# Proteome of stationary-phase Saccharomyces cerevisiae cells after a 2-hour water solvent control incubation (rows 1–161 of 645)

Baker's yeast from an industrial culture collection was grown in YEPD broth until it reached stationary phase, then resuspended in potassium phosphate buffer. These cells received only water, in the same volume used to deliver Spirulina water extracts in the parallel treatments, and were shaken for 2 hours at 28 °C. Whole-cell lysates were made by freeze-thaw cycles and bead beating, and the proteins were identified by label-free LC-MS/MS.

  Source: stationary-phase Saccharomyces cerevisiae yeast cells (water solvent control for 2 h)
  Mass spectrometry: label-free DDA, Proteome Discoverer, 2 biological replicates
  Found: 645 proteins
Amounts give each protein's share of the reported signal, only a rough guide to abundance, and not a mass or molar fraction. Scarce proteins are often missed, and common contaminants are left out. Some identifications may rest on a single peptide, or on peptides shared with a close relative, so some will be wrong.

Enolase 1 (ENO1): 8.5%; Glyceraldehyde-3-phosphate dehydrogenase 3 (TDH3): 7.8%; Phosphoglycerate kinase (PGK1): 5.6%; Glyceraldehyde-3-phosphate dehydrogenase 1 (TDH1): 5.4%; Heat shock protein 26 (HSP26): 4.8%; Fructose-bisphosphate aldolase (FBA1): 3.1%; Peptidyl-prolyl cis-trans isomerase (CPR1): 2.8%; Heat shock protein SSA1 (SSA1): 2.2%; Enolase 2 (ENO2): 2.2%; Alcohol dehydrogenase 1 (ADH1): 2.1%; Pyruvate kinase 1 (CDC19): 2.1%; Phosphoglycerate mutase 1 (GPM1): 1.8%; Phosphoenolpyruvate carboxykinase (ATP) (PCK1): 1.7%; 12 kDa heat shock protein (HSP12): 1.4%; Pyruvate decarboxylase isozyme 1 (PDC1): 1.4%.
Ribosome-associated molecular chaperone SSB2 (SSB2): 1.4%; Elongation factor 1-alpha (TEF1): 1.3%; Protein SIP18 (SIP18): 1.1%; Large ribosomal subunit protein uL2B (RPL2B): 0.99%; Thioredoxin-2 (TRX2): 0.96%; ATP synthase subunit beta, mitochondrial (ATP2): 0.9%; Small ribosomal subunit protein eS21B (RPS21B): 0.85%; Elongation factor 1-beta (EFB1): 0.78%; Alcohol dehydrogenase 2 (ADH2): 0.74%; Transcriptional modulator WTM1 (WTM1): 0.65%; Cofilin (COF1): 0.64%; Potassium-activated aldehyde dehydrogenase, mitochondrial (ALD4): 0.62%; Superoxide dismutase [Cu-Zn] (SOD1): 0.62%; ATP synthase subunit alpha, mitochondrial (ATP1): 0.58%; Small ribosomal subunit protein eS6B (RPS6B): 0.57%.
Large ribosomal subunit protein eL13B (RPL13B): 0.56%; Large ribosomal subunit protein uL4A (RPL4A): 0.55%; Elongation factor 2 (EFT1): 0.54%; Protease B inhibitor 2 (PBI2): 0.48%; FK506-binding protein 1 (FPR1): 0.47%; Glucose-6-phosphate isomerase (PGI1): 0.47%; Protein GRE1 (GRE1): 0.45%; Heat shock protein 104 (HSP104): 0.42%; Heat shock protein 60, mitochondrial (HSP60): 0.42%; Import motor subunit, mitochondrial (SSC1): 0.38%; Adenylate kinase (ADK1): 0.38%; Protease A inhibitor 3 (PAI3): 0.37%; Small ribosomal subunit protein eS7A (RPS7A): 0.37%; Ribonucleoside-diphosphate reductase small chain 2 (RNR4): 0.36%; Small ribosomal subunit protein eS19A (RPS19A): 0.34%.
Actin (ACT1): 0.34%; Large ribosomal subunit protein eL32 (RPL32): 0.32%; Peroxiredoxin AHP1 (AHP1): 0.32%; Large ribosomal subunit protein uL22A (RPL17A): 0.3%; Small ribosomal subunit protein eS12 (RPS12): 0.3%; Large ribosomal subunit protein eL24A (RPL24A): 0.3%; Aconitate hydratase, mitochondrial (ACO1): 0.29%; Small ribosomal subunit protein eS28B (RPS28B): 0.29%; Non-selective voltage-gated ion channel 1 (POR1): 0.29%; ATP-dependent molecular chaperone HSP82 (HSP82): 0.29%; Small ribosomal subunit protein RACK1 (ASC1): 0.28%; Sphingolipid long chain base-responsive protein PIL1 (PIL1): 0.28%; Uncharacterized protein YNR034W-A (YNR034W-A): 0.27%; Large ribosomal subunit protein eL19 (RPL19B): 0.27%; Cell division control protein 48 (CDC48): 0.27%.
Large ribosomal subunit protein uL24B (RPL26B): 0.26%; Peroxiredoxin TSA1 (TSA1): 0.26%; Large ribosomal subunit protein uL3 (RPL3): 0.25%; Small ribosomal subunit protein uS11B (RPS14B): 0.25%; Large ribosomal subunit protein eL36B (RPL36B): 0.25%; Bifunctional purine biosynthesis protein ADE17 (ADE17): 0.25%; Translationally-controlled tumor protein homolog (TMA19): 0.24%; Superoxide dismutase [Mn], mitochondrial (SOD2): 0.24%; Large ribosomal subunit protein uL16 (RPL10): 0.23%; Heat shock protein STI1 (STI1): 0.23%; Small ribosomal subunit protein eS24A (RPS24A): 0.23%; Small ribosomal subunit protein eS28A (RPS28A): 0.22%; Sphingolipid long chain base-responsive protein LSP1 (LSP1): 0.22%; Small ribosomal subunit protein eS8B (RPS8B): 0.22%; Glutaredoxin-2 (GRX2): 0.22%.
Heat shock protein SSA3 (SSA3): 0.22%; Small ribosomal subunit protein uS12B (RPS23B): 0.22%; Malate dehydrogenase, mitochondrial (MDH1): 0.22%; Eukaryotic translation initiation factor 5A-1 (HYP2): 0.21%; Small ribosomal subunit protein uS19 (RPS15): 0.21%; Small ribosomal subunit protein eS17A (RPS17A): 0.21%; Mitochondrial outer membrane protein OM45 (OM45): 0.21%; Heat shock protein homolog SSE1 (SSE1): 0.2%; F(1)-ATPase inhibitor IF(1), mitochondrial (INH1): 0.2%; Isocitrate lyase (ICL1): 0.2%; Large ribosomal subunit protein uL23 (RPL25): 0.19%; Large ribosomal subunit protein uL15 (RPL28): 0.19%; Large ribosomal subunit protein uL29B (RPL35B): 0.19%; Large ribosomal subunit protein eL8B (RPL8B): 0.18%; Protein HBT1 (HBT1): 0.18%.
Serine hydroxymethyltransferase, cytosolic (SHM2): 0.18%; Small ribosomal subunit protein eS26A (RPS26A): 0.18%; Protein BMH1 (BMH1): 0.17%; Ribonucleoside-diphosphate reductase small chain 1 (RNR2): 0.17%; Inorganic pyrophosphatase (IPP1): 0.17%; Nascent polypeptide-associated complex subunit alpha (EGD2): 0.16%; Acetyl-CoA hydrolase (ACH1): 0.16%; Glycine cleavage system H protein, mitochondrial (GCV3): 0.16%; Small ribosomal subunit protein uS10 (RPS20): 0.16%; Acetyl-coenzyme A synthetase 1 (ACS1): 0.16%; Small ribosomal subunit protein eS1A (RPS1A): 0.15%; Protein FMP16, mitochondrial (FMP16): 0.15%; Ketol-acid reductoisomerase, mitochondrial (ILV5): 0.15%; F(1)-ATPase inhibitor STF1, mitochondrial (STF1): 0.15%; ATP synthase subunit gamma, mitochondrial (ATP3): 0.15%.
Large ribosomal subunit protein uL14A (RPL23A): 0.15%; Small ribosomal subunit protein uS17B (RPS11B): 0.15%; V-type proton ATPase subunit B (VMA2): 0.14%; Large ribosomal subunit protein uL11A (RPL12A): 0.14%; Peroxiredoxin PRX1, mitochondrial (PRX1): 0.14%; Polyadenylate-binding protein, cytoplasmic and nuclear (PAB1): 0.14%; Large ribosomal subunit protein eL43B (RPL43B): 0.14%; Large ribosomal subunit protein uL10 (RPP0): 0.14%; Mannose-1-phosphate guanyltransferase (PSA1): 0.13%; Large ribosomal subunit protein eL34B (RPL34B): 0.13%; Large ribosomal subunit protein eL15A (RPL15A): 0.13%; Large ribosomal subunit protein uL5A (RPL11A): 0.13%; ATP-dependent RNA helicase eIF4A (TIF1): 0.13%; Carboxypeptidase Y inhibitor (TFS1): 0.12%; Hexokinase-1 (HXK1): 0.12%.
Profilin (PFY1): 0.12%; Large ribosomal subunit protein eL42A (RPL42A): 0.12%; V-type proton ATPase catalytic subunit A (VMA1): 0.12%; Dihydrolipoyllysine-residue succinyltransferase component of 2-oxoglutarate dehydrogenase complex, mitochondrial (KGD2): 0.12%; Small ribosomal subunit protein uS14B (RPS29B): 0.12%; Small glutamine-rich tetratricopeptide repeat-containing protein 2 (SGT2): 0.11%; ATP synthase subunit delta, mitochondrial (ATP16): 0.11%; Protein SIS1 (SIS1): 0.11%; Restriction of telomere capping protein 3 (RTC3): 0.11%; Citrate synthase, mitochondrial (CIT1): 0.11%; Pyruvate dehydrogenase E1 component subunit beta, mitochondrial (PDB1): 0.11%; Small ribosomal subunit protein eS27A (RPS27A): 0.11%; Small ribosomal subunit protein uS14A (RPS29A): 0.11%; Malate synthase 1 (MLS1): 0.11%; Nucleoside diphosphate kinase (YNK1): 0.11%.
ATP synthase subunit epsilon, mitochondrial (ATP15): 0.11%; High mobility group protein 1 (HMO1): 0.11%; Large ribosomal subunit protein eL14A (RPL14A): 0.1%; Heat shock protein SSA2 (SSA2): 0.1%; Protein GVP36 (GVP36): 0.1%; Large ribosomal subunit protein P2A (RPP2A): 0.097%; Large ribosomal subunit protein eL21A (RPL21A): 0.097%; Cytochrome b-c1 complex subunit 2, mitochondrial (QCR2): 0.096%; Small ribosomal subunit protein uS2A (RPS0A): 0.096%; Large ribosomal subunit protein eL31A (RPL31A): 0.094%; Stationary phase protein 4 (SPG4): 0.093%; Succinate dehydrogenase [ubiquinone] flavoprotein subunit, mitochondrial (SDH1): 0.093%; Elongation factor 3A (YEF3): 0.093%; Small ribosomal subunit protein uS3 (RPS3): 0.093%; Uncharacterized protein MRP8 (MRP8): 0.092%.
Hexokinase-2 (HXK2): 0.092%; Protein disulfide-isomerase (PDI1): 0.092%; Cytochrome b-c1 complex subunit 7, mitochondrial (QCR7): 0.09%; Glutaredoxin-1 (GRX1): 0.09%; Thiosulfate:glutathione sulfurtransferase (RDL1): 0.088%; Thioredoxin-1 (TRX1): 0.087%; Glucokinase-1 (GLK1): 0.086%; Suppressor protein STM1 (STM1): 0.083%; Glutathione-independent glyoxalase HSP31 (HSP31): 0.082%; Saccharopepsin (PEP4): 0.082%; Adenosine kinase (ADO1): 0.082%.

Glycolytic enzymes lead the list, with enolase 1, glyceraldehyde-3-phosphate dehydrogenase 3 and phosphoglycerate kinase at the top. Proteins typical of glucose-depleted stationary-phase yeast also rank high: the small heat shock proteins HSP26 and HSP12, SIP18, gluconeogenic PCK1 and ADH2, the alcohol dehydrogenase that oxidises ethanol. Values are each protein's percentage share of the total measured protein intensity, not absolute amounts.